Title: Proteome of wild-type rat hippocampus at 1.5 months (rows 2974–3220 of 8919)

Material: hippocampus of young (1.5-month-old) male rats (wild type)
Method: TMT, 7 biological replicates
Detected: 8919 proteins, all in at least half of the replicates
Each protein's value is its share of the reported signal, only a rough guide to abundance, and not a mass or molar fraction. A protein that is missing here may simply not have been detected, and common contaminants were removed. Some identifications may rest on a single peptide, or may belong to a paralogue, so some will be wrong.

rank	gene name	protein id	protein	abundance (ppm)
2974	Dhodh	Q63707	Dihydroorotate dehydrogenase (quinone), mitochondrial	62
2975	Sart1	Q5XIW8	U4/U6.U5 tri-snRNP-associated protein 1	62
2976	Stau2	Q68SB1	Double-stranded RNA-binding protein Staufen homolog 2	62
2977	Flad1	D4A4P4		62
2978	Clvs1	A6JFQ6	Clavesin-1	62
2979	Camlg	Q6DGG9	Guided entry of tail-anchored proteins factor CAMLG	62
2980	Edc3	F1M7Z1	Enhancer of mRNA-decapping protein 3	61
2981	Txndc17	B0K010	Thioredoxin domain-containing protein 17	61
2982	Bckdhb	A0A0A0MXW1	2-oxoisovalerate dehydrogenase subunit beta, mitochondrial	61
2983	Bcap29	Q5XIU4	B-cell receptor-associated protein	61
2984	Syt11	O08835	Synaptotagmin-11	61
2985	Ubfd1	G3V8E4	Ubiquitin family domain containing 1	61
2986	Smarcb1	Q4KLI0	SWI/SNF-related matrix-associated actin-dependent regulator of chromatin subfamily B member 1	61
2987	Eif3m	D3ZAZ0	Eukaryotic translation initiation factor 3 subunit M	61
2988	Dpp9	M0R781	dipeptidyl-peptidase IV	61
2989	Asph	A0A0G2K2B5	Aspartate-beta-hydroxylase	61
2990	Apbb1	P46933	Amyloid beta precursor protein binding family B member 1	61
2991	Sumo2	P61959	Small ubiquitin-related modifier 2	61
2992	Rabep2	Q5EBC7	Rab GTPase-binding effector protein 2	61
2993	Stx18	Q68FW4	Syntaxin-18	61
2994	Cep85	A0A0G2JUV7	Centrosomal protein 85	61
2995	Scfd2	Q5U2R9	Sec1 family domain containing 2	61
2996	Arl15	F1M6C4	ADP-ribosylation factor-like protein 15	61
2997	Ntrk3	Q03351	NT-3 growth factor receptor	61
2998	Nup214	D4ACK1	Nucleoporin 214	61
2999	Reps2	A0A0G2K1L4	RALBP1 associated Eps domain containing 2	61
3000	Dek	Q6AXS3	Protein DEK	60
3001	Hmgcs2	P22791	Hydroxymethylglutaryl-CoA synthase, mitochondrial	60
3002	Tmed4	G3V6N2	Transmembrane p24 trafficking protein 4	60
3003	Igsf21	M0RAS4	Immunoglobulin superfamily member 21	60
3004	Mast1	Q810W7	Microtubule-associated serine/threonine-protein kinase 1	60
3005	Tra2a	B1WC25	Transformer-2 protein homolog alpha	60
3006	Ahi1	Q6DTM3	Jouberin	60
3007	Chmp6	D3ZDR2	Charged multivesicular body protein 6	60
3008	Mecr	Q9Z311	Enoyl-[acyl-carrier-protein] reductase, mitochondrial	60
3009	Arf6	P62332	ADP-ribosylation factor 6	60
3010	Pycr3	Q5PQJ6	Pyrroline-5-carboxylate reductase 3	60
3011	Ppm1g	F1LNI5	Protein phosphatase 1G	60
3012	Ethe1	B0BNJ4		60
3013	Tbrg4	Q5M9G9	FAST kinase domain-containing protein 4	60
3014	Stx8	Q9Z2Q7	Syntaxin-8	60
3015	Thtpa	Q8CGV7	Thiamine-triphosphatase	60
3016	Sarnp	Q498U4	SAP domain-containing ribonucleoprotein	60
3017	Arf4	P61751	ADP-ribosylation factor 4	60
3018	Dnajb2	B2RYA8	LOC689593 protein	60
3019	Cd99l2	Q8R1R5	CD99 antigen-like protein 2	60
3020	Cux2	F1M048	Homeobox protein cut-like	60
3021	Rbsn	D3ZL11	Rabenosyn, RAB effector	60
3022	Cnot3	D3ZUV9	CCR4-NOT transcription complex, subunit 3	60
3023	Snu13	P55770	NHP2-like protein 1	60
3024	Tax1bp1	Q66HA4	Tax1-binding protein 1 homolog	60
3025	Vamp1	Q63666	Vesicle-associated membrane protein 1	60
3026	Smcr8	D3ZJR6	SMCR8-C9orf72 complex subunit	60
3027	U2surp	D4A4B4	U2 snRNP-associated SURP domain containing	60
3028	Celsr2	G3V8P3	Cadherin, EGF LAG seven-pass G-type receptor 2	59
3029	Lpgat1	F1LTX8	Lysophosphatidylglycerol acyltransferase 1	59
3030	Abcb10	Q5FVL8	ATP-binding cassette sub-family B member 10, mitochondrial	59
3031	Cherp	D3ZAX5	Calcium homeostasis endoplasmic reticulum protein	59
3032	Eefsec	B5DEJ5		59
3033	Jup	Q6P0K8	Junction plakoglobin	59
3034	Eri3	A0A1B0GWR1	ERI1 exoribonuclease family member 3	59
3035	Kank4	D4A6X3	KN motif and ankyrin repeat domains 4	59
3036	Slc6a7	G3V8F1		59
3037	Zdhhc5	Q2THW7	Palmitoyltransferase ZDHHC5	59
3038	Mapt	A0JN25	Microtubule-associated protein	59
3039	Mrpl12	D3ZXF9	Large ribosomal subunit protein bL12m	59
3040	Naprt	G3V709	Nicotinate phosphoribosyltransferase	59
3041	Adcy3	G3V6I2	Adenylate cyclase type 3	59
3042	Crbn	Q56AP7	Protein cereblon	59
3043	Fam162a	Q4QQV3	Protein FAM162A	59
3044	Map4k5	D3ZHL6	Mitogen-activated protein kinase kinase kinase kinase	59
3045	Rbm26	D3ZRG7	RNA-binding protein 26	59
3046	Eif3k	A0A0G2JU77	Eukaryotic translation initiation factor 3 subunit K	59
3047	Snw1	D4A8G7	SNW domain-containing protein 1	59
3048	Mtap	A0A0G2K583	S-methyl-5'-thioadenosine phosphorylase	59
3049	Ankrd13d	D3ZUJ7	Ankyrin repeat domain 13D	59
3050	Tamm41	D3ZKT0	Phosphatidate cytidylyltransferase, mitochondrial	59
3051	Pik3r1	F1LNG5		59
3052	Tmem9b	F1LQ83		59
3053	Psme2	Q63798	Proteasome activator complex subunit 2	59
3054	Slc39a7	Q6MGB4	Zinc transporter SLC39A7	59
3055	Sh2b1	M0R617	SH2B adaptor protein 1	59
3056	Ubtf	P25977	Nucleolar transcription factor 1	59
3057	Hdac4	Q99P99	Histone deacetylase 4	59
3058	Carmil1	A0A0G2JXG7	Capping protein regulator and myosin 1 linker 1	59
3059	Mtx3	D3ZNK1		59
3060	Pip5k1a	D3ZSI8	Phosphatidylinositol 4-phosphate 5-kinase type-1 alpha	59
3061	Csk	P32577	Tyrosine-protein kinase CSK	59
3062	Lsm14a	A0A0G2JUK2	LSM14A mRNA processing body assembly factor	59
3063	Ptpn1	P20417	Tyrosine-protein phosphatase non-receptor type 1	59
3064	Poldip2	E9PT51	Polymerase delta-interacting protein 2	59
3065	Ubl4a	B2GV38	Ubiquitin-like protein 4A	59
3066	Necap2	Q6P756	Adaptin ear-binding coat-associated protein 2	59
3067	Adcyap1r1	P32215	Pituitary adenylate cyclase-activating polypeptide type I receptor	59
3068	Pcbd2	M0RCX0	Thioredoxin domain containing 15	58
3069	Larp6	D3ZCR5	La ribonucleoprotein 6, translational regulator	58
3070	Ufc1	Q6BBI8	Ubiquitin-fold modifier-conjugating enzyme 1	58
3071	Pdzd8	D3ZXY2	PDZ domain-containing protein 8	58
3072	Lrrfip2	Q4V7E8	Leucine-rich repeat flightless-interacting protein 2	58
3073	Nrbp1	Q3SWT7	Nuclear receptor-binding protein	58
3074	Stim2	D4A5X1	Stromal interaction molecule 2	58
3075	Slc9a1	P26431	Sodium/hydrogen exchanger 1	58
3076	Ap3m1	P53676	AP-3 complex subunit mu-1	58
3077	Stambp	Q8R424	STAM-binding protein	58
3078	Sardh	Q64380	Sarcosine dehydrogenase, mitochondrial	58
3079	Cnbp	P62634	CCHC-type zinc finger nucleic acid binding protein	58
3080	Top2a	A0A0G2JUF8		58
3081	Ufm1	Q5BJP3	Ubiquitin-fold modifier 1	58
3082	Fn1	A0A096P6L8	Fibronectin	58
3083	Entpd2	O35795	Ectonucleoside triphosphate diphosphohydrolase 2	58
3084	Dmwd	F1M3D2	DM1 locus, WD repeat containing	58
3085	Syt17	A0A0G2K9H6	Synaptotagmin-17	58
3086	Rab11fip5	A0A0G2K4A0	Rab11 family-interacting protein 5	58
3087	Metap1	D3ZE72	Methionine aminopeptidase	58
3088	Hace1	D3ZBM7	E3 ubiquitin-protein ligase HACE1	58
3089	Tbc1d9b	F1LRL4	TBC1 domain family member 9B	58
3090	Phf5a	P83871	PHD finger-like domain-containing protein 5A	58
3091	Rab2b	Q3B7V5		58
3092	H1f10	D3ZIX4	H1.10 linker histone	58
3093	Ctnnbl1	Q4V8K2	Beta-catenin-like protein 1	58
3094	Nras	Q04970	GTPase NRas	58
3095	Tkfc	Q4KLZ6	Triokinase/FMN cyclase	58
3096	Macroh2a2	B1WC28	Core histone macro-H2A	58
3097	Hist2h2be	D4A817		58
3098	S1pr1	P48303	Sphingosine 1-phosphate receptor 1	58
3099	Kcnab1	P63144	Voltage-gated potassium channel subunit beta-1	57
3100	Tecpr2	D4A6U4	Tectonin beta-propeller repeat containing 2	57
3101	Itm2c	Q5PQL7	Integral membrane protein 2C	57
3102	Pacsin3	G3V9N7	Protein kinase C and casein kinase substrate in neurons 3	57
3103	Fam120c	A0A1W2Q678	Family with sequence similarity 120 member C	57
3104	Pcbp3	Q6AY48	Poly(RC) binding protein 3	57
3105	Lama2	F1M614	Laminin subunit alpha 2	57
3106	Fetub	Q9QX79	Fetuin-B	57
3107	Lypla1	P70470	Acyl-protein thioesterase 1	57
3108	Sgpl1	Q8CHN6	Sphingosine-1-phosphate lyase 1	57
3109	Nufip2	D3ZC82	Nuclear FMR1 interacting protein 2	57
3110	Bles03	Q566Q8	UPF0696 protein C11orf68 homolog	57
3111	Grik2	P42260	Glutamate receptor ionotropic, kainate 2	57
3112	Stat3	P52631	Signal transducer and activator of transcription 3	57
3113	Poldip3	D4A2B0	Polymerase delta-interacting protein 3	57
3114	Tmem63b	D4A105	Transmembrane protein 63B	57
3115	Ube2q1	B2GV55	E2 ubiquitin-conjugating enzyme	57
3116	Lgmn	Q5PPG2		57
3117	Ptbp1	D3ZB30	Polypyrimidine tract-binding protein 1	57
3118	Gopc	B4F775	Golgi-associated PDZ and coiled-coil motif-containing protein	57
3119	Trappc12	D3ZE49	Trafficking protein particle complex subunit 12	57
3120	Golga2	Q62839	Golgin subfamily A member 2	57
3121	Slc9a6	D3ZJ86	Sodium/hydrogen exchanger 6	57
3122	Lrrtm1	D4A6D8	Leucine-rich repeat transmembrane neuronal protein 1	57
3123	Raph1	D4ADX8	Ras association (RalGDS/AF-6) and pleckstrin homology domains 1	57
3124	Tmt1a	Q3KRE2	Thiol methyltransferase 1A	57
3125	Asmtl	D4AA35	Acetylserotonin O-methyltransferase-like	57
3126	Serinc1	Q7TNK0	Serine incorporator 1	57
3127	Ppil1	Q4KLI4	Peptidyl-prolyl cis-trans isomerase	57
3128	Rraga	Q63486	Ras-related GTP-binding protein A	57
3129	Carhsp1	Q9WU49	Calcium-regulated heat stable protein 1	57
3130	Pmch	P14200	Pro-MCH	56
3131	Sumo1	Q5I0H3	Small ubiquitin-related modifier 1	56
3132	Babam1	Q5XIJ6	BRISC and BRCA1-A complex member 1	56
3133	Cntfr	M0R9L2	Ciliary neurotrophic factor receptor subunit alpha	56
3134	Map2	F1MAQ5	Microtubule-associated protein	56
3135	Sco1	G3V985		56
3136	Fam171a2	D3ZT47	Family with sequence similarity 171, member A2	56
3137	Svop	Q9Z2I7	Synaptic vesicle 2-related protein	56
3138	Smarce1	Q56A18	SWI/SNF-related matrix-associated actin-dependent regulator of chromatin subfamily E member 1	56
3139	Pnpla6	D3ZRF6	Patatin-like phospholipase domain containing 6	56
3140	Eif2b4	Q63186	Translation initiation factor eIF2B subunit delta	56
3141	Hsd17b11	Q6AYS8	Estradiol 17-beta-dehydrogenase 11	56
3142	Ptprn	Q63259	Receptor-type tyrosine-protein phosphatase-like N	56
3143	Cyth1	B2GUV0	Cyth1 protein	56
3144	Bag3	Q5U2U8		56
3145	Prpsap1	G3V7B5	Phosphoribosyl pyrophosphate synthetase-associated protein 1	56
3146	Fyttd1	Q7TQ84	UAP56-interacting factor	56
3147	Snx17	Q6AYS6	Sorting nexin-17	56
3148	Cfap418	Q6AY71	Cilia- and flagella-associated protein 418	56
3149	Eml4	A0A0G2K2Z0	Echinoderm microtubule-associated protein-like 4	56
3150	Cryz	Q6AYT0	Quinone oxidoreductase	56
3151	Tmcc1	D3ZH14	Transmembrane and coiled-coil domain family 1	56
3152	Cbl	D3ZV15	E3 ubiquitin-protein ligase CBL	56
3153	Stk25	Q6V9V9	Serine/threonine-protein kinase 25	56
3154	Ciapin1	Q5XID1	Anamorsin	56
3155	Crip1	P63255	Cysteine-rich protein 1	56
3156	Pcyt1a	P19836	Choline-phosphate cytidylyltransferase A	55
3157	Jph1	D3ZQ55	Junctophilin	55
3158	Dcaf7	B2RZ68		55
3159	Msra	Q923M1	Mitochondrial peptide methionine sulfoxide reductase	55
3160	Ccz1	A0A140UHX9	CCZ1 homolog, vacuolar protein trafficking and biogenesis associated	55
3161	Mapk8	F1LP66	Stress-activated protein kinase JNK	55
3162	Rmdn1	Q4G069	Regulator of microtubule dynamics protein 1	55
3163	Arpc1b	O88656	Actin-related protein 2/3 complex subunit 1B	55
3164	Ociad2	D4A4Q4	OCIA domain containing 2	55
3165	Eif2a	D3ZUV3	Eukaryotic translation initiation factor 2A	55
3166	Sirt3	C6ZII9	NAD-dependent protein deacetylase	55
3167	Txndc12	Q498E0	Thioredoxin domain-containing protein 12	55
3168	Slc20a2	Q63488	Sodium-dependent phosphate transporter 2	55
3169	Gamt	P10868	Guanidinoacetate N-methyltransferase	55
3170	Plekhg1	D4AE81	Pleckstrin homology and RhoGEF domain containing G1	55
3171	Agfg2	A0A0G2K7G2	ArfGAP with FG repeats 2	55
3172	Ralbp1	A0A0G2K694		55
3173	Hint3	F1M9G8	Adenosine 5'-monophosphoramidase HINT3	55
3174	Lsm12	D4A8G0	LSM12 homolog	55
3175	Itih4	Q5EBC0	Inter-alpha-trypsin inhibitor heavy chain 4	55
3176	Hsd11b1	P16232	11-beta-hydroxysteroid dehydrogenase 1	55
3177	Nop58	Q9QZ86	Nucleolar protein 58	55
3178	Arpin	D4A1B2	Arpin	55
3179	Erh	B2RYQ5	Enhancer of rudimentary homolog	55
3180	Tmem132a	G3V963	Transmembrane protein 132A	55
3181	Ptdss1	Q5PQL5	Phosphatidylserine synthase 1	55
3182	Sh3bp4	G3V8J0	SH3 domain-binding protein 4	55
3183	Pik3r2	Q5FVS6		55
3184	Txndc9	Q5M8C7	Thioredoxin domain containing 9	55
3185	Tex2	G3V9L1	Testis expressed 2	54
3186	Cdk14	D3ZSZ0	Cyclin-dependent kinase 14	54
3187	Exoc6	F1M0F4	Exocyst complex component	54
3188	Fdft1	Q02769	Squalene synthase	54
3189	Eif2b3	P70541	Translation initiation factor eIF2B subunit gamma	54
3190	Akap1	D4A9M6	A-kinase anchoring protein 1	54
3191	Mgrn1	D3ZEH9	E3 ubiquitin-protein ligase	54
3192	Iglon5	F1LVR0	IgLON family member 5	54
3193	Rbm4	D4A1W5		54
3194	Evi5l	D3ZXM4	Ecotropic viral integration site 5-like	54
3195	Btf3l4	D4A3I4	Transcription factor BTF3	54
3196	Pde10a	F1LX13	Phosphodiesterase	54
3197	Rdh11	Q6AXX5	NADP-retinol dehydrogenase	54
3198	Copz1	D4A8T3	Coatomer subunit zeta	54
3199	Ston2	D4AB66	Stonin-2	54
3200	Msi1	Q8K3P4	RNA-binding protein Musashi homolog 1	54
3201	Prpf31	D3ZI68	U4/U6 small nuclear ribonucleoprotein Prp31	54
3202	Cirbp	P60825	Cold-inducible RNA-binding protein	54
3203	Emd	Q6PCU4	Emerin	54
3204	Ndufab1	D3ZF13	Acyl carrier protein	54
3205	Ubac1	Q5XIR9	Ubiquitin-associated domain-containing protein 1	54
3206	Chmp3	Q8CGS4	Charged multivesicular body protein 3	54
3207	Otud7b	D3ZH40		54
3208	Mrps9	B0BN68		54
3209	Pcnp	A0A0H2UHW4	PEST proteolytic signal-containing nuclear protein	53
3210	Ttc9b	D3ZTK0	Tetratricopeptide repeat domain 9B	53
3211	Tial1	Q5BJN3	Nucleolysin TIAR	53
3212	Abhd11	D3ZXK4	sn-1-specific diacylglycerol lipase ABHD11	53
3213	Agpat5	G3V965		53
3214	Atg2a	D3ZT64	Autophagy related 2A	53
3215	Cab39l	Q5XIJ7	Calcium binding protein 39-like	53
3216	Nsdhl	Q5PPL3	Sterol-4-alpha-carboxylate 3-dehydrogenase, decarboxylating	53
3217	Snf8	Q5RK19	Vacuolar-sorting protein SNF8	53
3218	Ephb3	D3ZH39	Ephrin type-B receptor 3	53
3219	Ptpn5	A0A0G2QC31	protein-tyrosine-phosphatase	53
3220	Fdps	F1LND7	Farnesyl pyrophosphate synthase	53